== PARVB – Parvin beta in Sus scrofa ==

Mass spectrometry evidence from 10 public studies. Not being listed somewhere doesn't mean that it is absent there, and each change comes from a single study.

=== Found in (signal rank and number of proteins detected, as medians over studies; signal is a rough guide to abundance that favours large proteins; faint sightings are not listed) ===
heart [#230 of 1400 (1 study)]
blood plasma [#270 of 1000 (1 study)]
lung [#680 of 4600 (1 study)]
skeletal muscle [#670 of 3000 (1 study)]
vocal fold [#600 of 1600 (1 study)]
granulosa cells [#1100 of 3100 (1 study)]
longissimus dorsi muscle [#1800 of 5100 (1 study)]
heart left ventricle [#1500 of 3500 (1 study)]
right ventricle [#2100 of 5000 (1 study)]
left ventricle [#2200 of 5000 (1 study)]
right atrium [#2700 of 5200 (1 study)]
left atrium [#2800 of 5200 (1 study)]
anterior pituitary cells [#3800 of 6400 (1 study)]